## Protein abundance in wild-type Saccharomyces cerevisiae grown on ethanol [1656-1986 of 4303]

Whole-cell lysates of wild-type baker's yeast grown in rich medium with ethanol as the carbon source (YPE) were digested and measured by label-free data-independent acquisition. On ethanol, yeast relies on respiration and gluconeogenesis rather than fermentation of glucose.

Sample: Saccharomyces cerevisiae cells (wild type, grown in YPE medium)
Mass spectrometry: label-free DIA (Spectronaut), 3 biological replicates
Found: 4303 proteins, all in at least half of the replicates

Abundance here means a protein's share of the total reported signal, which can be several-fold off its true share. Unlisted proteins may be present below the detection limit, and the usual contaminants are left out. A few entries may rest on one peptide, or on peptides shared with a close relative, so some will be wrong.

gene	accession	protein_name	share (ppm)	detected_in
VPS4	P52917	Vacuolar protein sorting-associated protein 4	54	3/3
SEC1	P30619	Protein transport protein SEC1	54	3/3
HAA1	Q12753	Transcriptional activator HAA1	54	3/3
ARP4	P80428	Actin-related protein 4	54	3/3
SNC1	P31109	Synaptobrevin homolog 1	54	3/3
RQC2	Q12532	Ribosome quality control complex subunit 2	54	3/3
ESF1	Q06344	Pre-rRNA-processing protein ESF1	54	3/3
OPI10	Q08202	Protein OPI10	54	3/3
GYP5	Q12344	GTPase-activating protein GYP5	54	3/3
SMD1	Q02260	Small nuclear ribonucleoprotein Sm D1	54	3/3
UBX2	Q04228	UBX domain-containing protein 2	54	3/3
SPC1	P46965	Signal peptidase complex subunit 1	54	3/3
LAG1	P38703	Ceramide synthase LAG1	54	3/3
SFB3	P38810	SED5-binding protein 3	54	3/3
ENP1	P38333	Essential nuclear protein 1	54	3/3
YDR381C-A	Q3E6R5	Uncharacterized mitochondrial outer membrane protein YDR381C-A	54	3/3
PET123	P17558	Small ribosomal subunit protein mS26	54	3/3
SPT15	P13393	TATA-box-binding protein	54	3/3
YJU3	P28321	Monoglyceride lipase	54	3/3
HPA3	P39979	D-amino-acid N-acetyltransferase HPA3	53	3/3
HSE1	P38753	Class E vacuolar protein-sorting machinery protein HSE1	53	3/3
CMS1	Q07897	Protein CMS1	53	3/3
IMP4	P53941	U3 small nucleolar ribonucleoprotein protein IMP4	53	3/3
STV1	P37296	V-type proton ATPase subunit a, Golgi isoform	53	3/3
MLP1	Q02455	Protein MLP1	53	3/3
KEL2	P50090	Kelch repeat-containing protein 2	53	3/3
LEO1	P38439	RNA polymerase-associated protein LEO1	53	3/3
YNL108C	P53929	Uncharacterized protein YNL108C	53	3/3
ERG3	P32353	Delta(7)-sterol 5(6)-desaturase ERG3	53	3/3
MED6	P38782	Mediator of RNA polymerase II transcription subunit 6	53	3/3
GIS2	P53849	Zinc finger protein GIS2	53	3/3
VPS5	Q92331	Vacuolar protein sorting-associated protein 5	53	3/3
FOL1	P53848	Folic acid synthesis protein FOL1	53	3/3
BFR2	Q06631	Protein BFR2	53	3/3
RAP1	P11938	DNA-binding protein RAP1	53	3/3
EMC10	Q12025	Endoplasmic reticulum membrane protein complex subunit 10	53	3/3
BUD21	Q08492	U3 small nucleolar RNA-associated protein 16	52	3/3
BRE5	P53741	UBP3-associated protein BRE5	52	3/3
EMW1	P42842	Essential for maintenance of the cell wall protein 1	52	3/3
HEM3	P28789	Porphobilinogen deaminase	52	3/3
PBS2	P08018	MAP kinase kinase PBS2	52	3/3
TSC13	Q99190	Very-long-chain enoyl-CoA reductase	52	3/3
PAP1	P29468	Poly(A) polymerase	52	3/3
CYR1	P08678	Adenylate cyclase	52	3/3
UBP2	Q01476	Ubiquitin carboxyl-terminal hydrolase 2	52	3/3
HRK1	Q08732	Serine/threonine-protein kinase HRK1	52	3/3
THO2	P53552	THO complex subunit 2	52	3/3
SPT3	P06844	SAGA complex subunit SPT3	52	3/3
SPA2	P23201	Protein SPA2	52	3/3
UTP5	Q04177	U3 small nucleolar RNA-associated protein 5	52	3/3
RFS1	P38234	Protein RFS1	52	3/3
ARG81	P05085	Arginine metabolism regulation protein II	52	3/3
YGL039W	P53183	Putative uncharacterized oxidoreductase YGL039W	52	3/3
RPD3	P32561	Histone deacetylase RPD3	52	3/3
POX1	P13711	Acyl-coenzyme A oxidase	52	3/3
YCK2	P23292	Casein kinase I homolog 2	51	3/3
PUS1	Q12211	tRNA pseudouridine synthase 1	51	3/3
RTT103	Q05543	Regulator of Ty1 transposition protein 103	51	3/3
CAF16	P43569	CCR4-associated factor 16	51	3/3
ATO2	P32907	Ammonia transport outward protein 2	51	3/3
MCM4	P30665	DNA replication licensing factor MCM4	51	3/3
RSA4	P25382	Ribosome assembly protein 4	51	3/3
YMR074C	Q04773	Uncharacterized protein YMR074C	51	3/3
SNQ2	P32568	Protein SNQ2	51	3/3
FIS1	P40515	Mitochondrial fission 1 protein	51	3/3
FMP40	Q08968	Protein adenylyltransferase SelO, mitochondrial	51	3/3
YBR255C-A	Q3E776	Uncharacterized protein YBR255C-A	51	3/3
SDH7	Q04401	Succinate dehydrogenase assembly factor 3, mitochondrial	51	3/3
NYV1	Q12255	Vacuolar v-SNARE NYV1	51	3/3
MNN10	P50108	Probable alpha-1,6-mannosyltransferase MNN10	51	3/3
NOP15	P53927	Ribosome biogenesis protein 15	51	3/3
UTP14	Q04500	U3 small nucleolar RNA-associated protein 14	51	3/3
PIN4	P34217	RNA-binding protein PIN4	51	3/3
EPS1	P40557	ER-retained PMA1-suppressing protein 1	50	3/3
HEM12	P32347	Uroporphyrinogen decarboxylase	50	3/3
CEX1	Q12453	Cytoplasmic export protein 1	50	3/3
IMO32	P53219	Probable alcohol acetyltransferase	50	3/3
YPP1	P46951	Cargo-transport protein YPP1	50	3/3
OSH2	Q12451	Oxysterol-binding protein homolog 2	50	3/3
CDC55	Q00362	Protein phosphatase PP2A regulatory subunit B	50	3/3
MON2	P48563	Protein MON2	50	3/3
MRPL39	P36533	Large ribosomal subunit protein bL33m	50	3/3
NOT3	P06102	General negative regulator of transcription subunit 3	50	3/3
ETT1	Q08421	Enhancer of translation termination 1	50	3/3
NUP49	Q02199	Nucleoporin NUP49/NSP49	50	3/3
MSY1	P48527	Tyrosine--tRNA ligase, mitochondrial	50	3/3
ERP3	Q12403	Protein ERP3	50	3/3
RSM28	Q03430	Small ribosomal subunit protein mS46	50	3/3
ALG2	P43636	Alpha-1,3/1,6-mannosyltransferase ALG2	50	3/3
MSP1	P28737	Outer mitochondrial transmembrane helix translocase	50	3/3
ERG28	P40030	Ergosterol biosynthetic protein 28	50	3/3
NSG1	P38837	Protein NSG1	50	3/3
IGO1	P53897	mRNA stability protein IGO1	50	3/3
MDL2	P33311	ATP-dependent permease MDL2, mitochondrial	50	3/3
SOP4	P39543	Protein SOP4	50	3/3
POM152	P39685	Nucleoporin POM152	50	3/3
UBP15	P50101	Ubiquitin carboxyl-terminal hydrolase 15	49	3/3
MET7	Q08645	Folylpolyglutamate synthase	49	3/3
RRP1	P35178	Ribosomal RNA-processing protein 1	49	3/3
TOP1	P04786	DNA topoisomerase 1	49	3/3
RUP1	Q12242	UBA domain-containing protein RUP1	49	3/3
HBS1	P32769	Elongation factor 1 alpha-like protein	49	3/3
ROY1	Q04847	Non-SCF-type F-box protein ROY1	49	3/3
BZZ1	P38822	Protein BZZ1	49	3/3
MRM1	P25270	rRNA methyltransferase 1, mitochondrial	49	3/3
ALG12	P53730	Dol-P-Man:Man(7)GlcNAc(2)-PP-Dol alpha-1,6-mannosyltransferase	49	3/3
ROD1	Q02805	Protein ROD1	49	3/3
TOM1	Q03280	E3 ubiquitin-protein ligase TOM1	49	3/3
YHR138C	P38841	Uncharacterized protein YHR138C	49	3/3
CAB4	P53332	Phosphopantetheine adenylyltransferase	49	3/3
GPA2	P10823	Guanine nucleotide-binding protein alpha-2 subunit	49	3/3
YGR266W	P53326	Uncharacterized protein YGR266W	49	3/3
PRO1	P32264	Glutamate 5-kinase	49	3/3
SYH1	Q02875	SMY2 homolog 2	49	3/3
MRPL20	P22354	Large ribosomal subunit protein mL58	49	3/3
GNA1	P43577	Glucosamine 6-phosphate N-acetyltransferase	49	3/3
FCY1	Q12178	Cytosine deaminase	49	3/3
PAN5	P38787	2-dehydropantoate 2-reductase	49	3/3
RFC1	P38630	Replication factor C subunit 1	49	3/3
VPS75	P53853	Vacuolar protein sorting-associated protein 75	48	3/3
COQ1	P18900	Hexaprenyl pyrophosphate synthase, mitochondrial	48	3/3
RTG3	P38165	Retrograde regulation protein 3	48	3/3
TAF5	P38129	SAGA complex/transcription factor TFIID complex subunit TAF5	48	3/3
PPN1	Q04119	Endopolyphosphatase	48	3/3
SEC62	P21825	Translocation protein SEC62	48	3/3
TRM5	P38793	tRNA (guanine(37)-N(1))-methyltransferase	48	3/3
GSH1	P32477	Glutamate--cysteine ligase	48	3/3
SCO1	P23833	Protein SCO1, mitochondrial	48	3/3
MRPL11	P36521	Large ribosomal subunit protein uL10m	48	3/3
YER010C	P40011	4-hydroxy-4-methyl-2-oxoglutarate aldolase	48	3/3
YHR112C	P38716	Uncharacterized trans-sulfuration enzyme YHR112C	48	3/3
GIP3	Q03016	GLC7-interacting protein 3	48	3/3
FSH3	Q99369	Family of serine hydrolases 3	48	3/3
YCR087C-A	P37263	UPF0743 protein YCR087C-A	48	3/3
CAF4	P36130	CCR4-associated factor 4	48	3/3
YGR250C	P53316	Uncharacterized RNA-binding protein YGR250C	48	3/3
AKL1	P38080	Serine/threonine-protein kinase AKL1	48	3/3
GEA2	P39993	ARF guanine-nucleotide exchange factor 2	48	3/3
EDC3	P39998	Enhancer of mRNA-decapping protein 3	48	3/3
BET3	P36149	Trafficking protein particle complex subunit BET3	48	3/3
ADH5	P38113	Alcohol dehydrogenase 5	48	3/3
PNP1	Q05788	Purine nucleoside phosphorylase	48	3/3
RPA14	P50106	DNA-directed RNA polymerase I subunit RPA14	48	3/3
YME2	P32843	Mitochondrial escape protein 2	48	3/3
MRPS35	P53292	Small ribosomal subunit protein mS45	48	3/3
REP1	P03871	Partitioning protein REP1	48	3/3
GPI16	P38875	GPI transamidase component GPI16	48	3/3
VID27	P40157	Vacuolar import and degradation protein 27	48	3/3
NCA2	Q12374	Nuclear control of ATPase protein 2	48	3/3
TY1B-NL1	Q12112	Transposon Ty1-NL1 Gag-Pol polyprotein	48	3/3
RPN13	O13563	26S proteasome regulatory subunit RPN13	48	3/3
CTF19	Q02732	Inner kinetochore subunit CTF19	47	3/3
GIM3	P53900	Prefoldin subunit 4	47	3/3
UBX4	P54730	UBX domain-containing protein 4	47	3/3
ECM16	Q04217	Probable ATP-dependent RNA helicase DHR1	47	3/3
CDC36	P06100	General negative regulator of transcription subunit 2	47	3/3
CAF20	P12962	Cap-associated protein CAF20	47	3/3
TRM3	Q07527	tRNA (guanosine(18)-2'-O)-methyltransferase	47	3/3
NCE103	P53615	Carbonic anhydrase	47	3/3
ALD3	P54114	Aldehyde dehydrogenase [NAD(P)+] 2	47	3/3
YHI9	P38765	Uncharacterized isomerase YHI9	47	3/3
SVL3	Q03088	Styryl dye vacuolar localization protein 3	47	3/3
NUP100	Q02629	Nucleoporin NUP100/NSP100	47	3/3
PFD1	P46988	Prefoldin subunit 1	47	3/3
BCP1	Q06338	Protein BCP1	47	3/3
ACO2	P39533	Homocitrate dehydratase, mitochondrial	47	3/3
MGR1	P25573	Mitochondrial inner membrane i-AAA protease supercomplex subunit MGR1	47	3/3
VAN1	P23642	Mannan polymerase I complex VAN1 subunit	47	3/3
FIT1/FIT3	Q04433	Facilitator of iron transport 1	47	3/3
MRPL8	P22353	Large ribosomal subunit protein bL17m	47	3/3
AIM46	P38885	Altered inheritance of mitochondria protein 46, mitochondrial	47	3/3
POS5	Q06892	NADH kinase POS5, mitochondrial	47	3/3
RIB4	P50861	6,7-dimethyl-8-ribityllumazine synthase	47	3/3
CTF4	Q01454	DNA polymerase alpha-binding protein	47	3/3
RAD27	P26793	Flap endonuclease 1	47	3/3
UTP21	Q06078	U3 small nucleolar RNA-associated protein 21	47	3/3
ATG17	Q06410	Autophagy-related protein 17	47	3/3
RTT10	Q08924	tRNA (34-2'-O)-methyltransferase regulator RTT10	47	3/3
MRP4	P32902	Small ribosomal subunit protein uS2m	46	3/3
STH1	P32597	Nuclear protein STH1/NPS1	46	3/3
IKI3	Q06706	Elongator complex protein 1	46	3/3
EMG1	Q06287	Ribosomal RNA small subunit methyltransferase NEP1	46	3/3
CSS1	P40442	Secreted protein CSS1	46	3/3
UTP7	P40055	U3 small nucleolar RNA-associated protein 7	46	3/3
RGI2	P40188	Respiratory growth induced protein 2	46	3/3
ATG8	P38182	Autophagy-related protein 8	46	3/3
VIP1	Q06685	Inositol hexakisphosphate and diphosphoinositol-pentakisphosphate kinase	46	3/3
MRPL13	Q02204	Large ribosomal subunit protein mL50	46	3/3
MHR1	Q06630	Large ribosomal subunit protein mL67	46	3/3
MET22	P32179	3'(2'),5'-bisphosphate nucleotidase	46	3/3
DYN2	Q02647	Dynein light chain 1, cytoplasmic	46	3/3
FMP27	Q06179	Protein FMP27, mitochondrial	46	3/3
PAM17	P36147	Presequence translocated-associated motor subunit PAM17, mitochondrial	46	3/3
YCF1	P39109	Metal resistance protein YCF1	46	3/3
VRP1	P37370	Verprolin	46	3/3
ANP1	P32629	Mannan polymerase II complex ANP1 subunit	46	3/3
MCM6	P53091	DNA replication licensing factor MCM6	46	3/3
MCY1	P53206	Putative mitochondrial cysteine synthase	46	3/3
NUP53	Q03790	Nucleoporin NUP53	45	3/3
PUP3	P25451	Proteasome subunit beta type-3	45	3/3
DPB4	Q04603	DNA polymerase epsilon subunit D	45	3/3
NUS1	Q12063	Dehydrodolichyl diphosphate synthase complex subunit NUS1	45	3/3
RIB1	P38066	GTP cyclohydrolase-2	45	3/3
CKB1	P43639	Casein kinase II subunit beta	45	3/3
CTS1	P29029	Endochitinase	45	3/3
YFR016C	P43597	Uncharacterized protein YFR016C	45	3/3
ERG12	P07277	Mevalonate kinase	45	3/3
CGI121	Q03705	EKC/KEOPS complex subunit CGI121	45	3/3
HFA1	P32874	Acetyl-CoA carboxylase, mitochondrial	45	3/3
PUS7	Q08647	Multisubstrate pseudouridine synthase 7	45	3/3
PWP2	P25635	Periodic tryptophan protein 2	45	3/3
ICL2	Q12031	Mitochondrial 2-methylisocitrate lyase ICL2	45	3/3
PTH2	P34222	Peptidyl-tRNA hydrolase 2	45	3/3
SKI8	Q02793	Antiviral protein SKI8	45	3/3
AIM36	Q03798	Altered inheritance of mitochondria protein 36, mitochondrial	45	3/3
IAH1	P41734	Isoamyl acetate-hydrolyzing esterase	45	3/3
MDN1	Q12019	Midasin	44	3/3
NUP133	P36161	Nucleoporin NUP133	44	3/3
YAP1801	P38856	Clathrin coat assembly protein AP180A	44	3/3
RNY1	Q02933	Ribonuclease T2-like	44	3/3
APD1	P38281	Actin patches distal protein 1	44	3/3
UME1	Q03010	Transcriptional regulatory protein UME1	44	3/3
LIP1	Q03579	Ceramide synthase subunit LIP1	44	3/3
YIL002W-A	Q3E7Z5	Uncharacterized protein YIL002W-A	44	3/3
RPP1	P38786	Ribonuclease P/MRP protein subunit RPP1	44	3/3
EXG1	P23776	Glucan 1,3-beta-glucosidase I/II	44	3/3
INP53	Q12271	Polyphosphatidylinositol phosphatase INP53	44	3/3
SMY2	P32909	Protein SMY2	44	3/3
REG1	Q00816	Resistance to glucose repression protein 1	44	3/3
APS3	P47064	AP-3 complex subunit sigma	43	3/3
PKH1	Q03407	Serine/threonine-protein kinase PKH1	43	3/3
NUC1	P08466	Mitochondrial nuclease	43	3/3
VPS29	P38759	Vacuolar protein sorting-associated protein 29	43	3/3
TMT1	P32643	Trans-aconitate 3-methyltransferase	43	3/3
NUP170	P38181	Nucleoporin NUP170	43	3/3
IPI3	P53877	Pre-rRNA-processing protein IPI3	43	3/3
COA1	P40452	Cytochrome c oxidase assembly factor 1	43	3/3
PHO89	P38361	Phosphate permease PHO89	43	3/3
TCB2	P48231	Tricalbin-2	43	3/3
FRE1	P32791	Ferric/cupric reductase transmembrane component 1	43	3/3
NOC4	Q06512	Nucleolar complex protein 4	43	3/3
PRI1	P10363	DNA primase small subunit	43	3/3
PEX30	Q06169	Peroxisomal membrane protein PEX30	43	3/3
NOG2	P53742	Nucleolar GTP-binding protein 2	43	3/3
PTR2	P32901	Peptide transporter PTR2	43	3/3
NUP85	P46673	Nucleoporin NUP85	43	3/3
NSA2	P40078	Ribosome biogenesis protein NSA2	43	3/3
YLR118C	Q12354	Acyl-protein thioesterase 1	43	3/3
GET2	P40056	Golgi to ER traffic protein 2	43	3/3
YKL023W	P36103	Uncharacterized protein YKL023W	43	3/3
LTV1	P34078	Protein LTV1	43	3/3
UBX3	Q12229	UBX domain-containing protein 3	43	3/3
TOA1	P32773	Transcription initiation factor IIA large subunit	43	3/3
NOP4	P37838	Nucleolar protein 4	43	3/3
PRK1	P40494	Actin-regulating kinase PRK1	43	3/3
TOD6	P34219	Transcriptional regulatory protein TOD6	43	3/3
MRP21	P38175	Small ribosomal subunit protein bS21m	43	3/3
PRE1	P22141	Proteasome subunit beta type-4	43	3/3
PNO1	Q99216	Pre-rRNA-processing protein PNO1	43	3/3
NDC80	P40460	Kinetochore protein NDC80	43	3/3
TED1	P40533	Protein TED1	43	3/3
ABF1	P14164	ARS-binding factor 1	43	3/3
SWA2	Q06677	Auxilin-like clathrin uncoating factor SWA2	42	3/3
TIM54	P47045	Mitochondrial import inner membrane translocase subunit TIM54	42	3/3
DDP1	Q99321	Diphosphoinositol polyphosphate phosphohydrolase DDP1	42	3/3
ALE1	Q08548	Lysophospholipid acyltransferase	42	3/3
YGR017W	P53210	Uncharacterized protein YGR017W	42	3/3
INO80	P53115	Chromatin-remodeling ATPase INO80	42	3/3
MCM2	P29469	DNA replication licensing factor MCM2	42	3/3
SUA5	P32579	Threonylcarbamoyl-AMP synthase	42	3/3
VPS68	Q12016	Vacuolar protein sorting-associated protein 68	42	3/3
SMC3	P47037	Structural maintenance of chromosomes protein 3	42	3/3
ZRC1	P20107	Vacuolar zinc transporter ZRC1	42	3/3
RAF1	Q06891	Trans-acting factor D	42	3/3
PPM1	Q04081	Leucine carboxyl methyltransferase 1	42	3/3
YIL161W	P40449	Uncharacterized protein YIL161W	42	3/3
NOP16	P40007	Nucleolar protein 16	42	3/3
PAC2	P39937	Protein PAC2	42	3/3
COQ2	P32378	4-hydroxybenzoate polyprenyltransferase, mitochondrial	42	3/3
SCJ1	P25303	DnaJ-related protein SCJ1	42	3/3
TOM71	P38825	Protein TOM71	42	3/3
MMT2	Q08970	Mitochondrial metal transporter 2	42	3/3
BUD22	Q04347	Bud site selection protein 22	42	3/3
ACL4	Q03771	Assembly chaperone of RPL4	42	3/3
LSB5	P25369	LAS seventeen-binding protein 5	42	3/3
MSF1	P08425	Phenylalanine--tRNA ligase, mitochondrial	42	3/3
SRP102	P36057	Signal recognition particle receptor subunit beta	42	3/3
SPT8	P38915	SAGA complex subunit SPT8	42	3/3
YIR035C	P40579	Uncharacterized oxidoreductase YIR035C	42	3/3
DUS3	Q06053	tRNA-dihydrouridine(47) synthase [NAD(P)(+)]	42	3/3
APA2	P22108	Diadenosine 5',5'''-P1,P4-tetraphosphate phosphorylase 2	42	3/3
RIA1	P53893	Ribosome assembly protein 1	41	3/3
HIS6	P40545	1-(5-phosphoribosyl)-5-[(5-phosphoribosylamino)methylideneamino] imidazole-4-carboxamide isomerase	41	3/3
AGE2	P40529	ADP-ribosylation factor GTPase-activating protein effector protein 2	41	3/3
IPT1	P38954	Inositolphosphotransferase 1	41	3/3
HXT2	P23585	High-affinity glucose transporter HXT2	41	3/3
LPX1	Q12405	Peroxisomal membrane protein LPX1	41	3/3
YCK1	P23291	Casein kinase I homolog 1	41	3/3
AFG1	P32317	Protein AFG1	41	3/3
NOP9	P47077	Nucleolar protein 9	41	3/3
NUP1	P20676	Nucleoporin NUP1	41	3/3
YGR210C	P42942	Uncharacterized GTP-binding protein YGR210C	41	3/3
CDC50	P25656	Phospholipid-transporting ATPase accessory subunit CDC50	41	3/3
TSR4	P25040	20S rRNA accumulation protein 4	41	3/3
HSP30	P25619	30 kDa heat shock protein	41	3/3
UTP13	Q05946	U3 small nucleolar RNA-associated protein 13	41	3/3
MRPS9	P38120	Small ribosomal subunit protein uS9m	41	3/3
ATG15	P25641	Putative lipase ATG15	41	3/3
CCC1	P47818	Protein CCC1	41	3/3
PDS5	Q04264	Sister chromatid cohesion protein PDS5	40	3/3
ERV41	Q04651	ER-derived vesicles protein ERV41	40	3/3
CDC9	P04819	DNA ligase 1	40	3/3
YFH1	Q07540	Frataxin homolog, mitochondrial	40	3/3
SWS2	P53937	Small ribosomal subunit protein uS13m	40	3/3
TBF1	Q02457	Protein TBF1	40	3/3
FAR8	Q05040	Factor arrest protein 8	40	3/3
QCR8	P08525	Cytochrome b-c1 complex subunit 8, mitochondrial	40	3/3
ATG9	Q12142	Autophagy-related protein 9	40	3/3
GON7	P46984	EKC/KEOPS complex subunit GON7	40	3/3
PRS2	P38620	Ribose-phosphate pyrophosphokinase 2	40	3/3
UTP4	Q06679	U3 small nucleolar RNA-associated protein 4	40	3/3
EFM4	P40516	Protein-lysine N-methyltransferase EFM4	40	3/3
ECM5	Q03214	Protein ECM5	40	2/3
COQ9	Q05779	Ubiquinone biosynthesis protein COQ9, mitochondrial	40	3/3
MET5	P47169	Sulfite reductase [NADPH] subunit beta	40	3/3
DID4	P36108	DOA4-independent degradation protein 4	40	3/3
GTB1	Q04924	Glucosidase 2 subunit beta	40	3/3
YDR061W	Q12298	Uncharacterized ABC transporter ATP-binding protein YDR061W	40	3/3
SLF1	Q12034	Protein SLF1	40	3/3
MCM3	P24279	DNA replication licensing factor MCM3	40	3/3
GET1	P53192	Golgi to ER traffic protein 1	40	3/3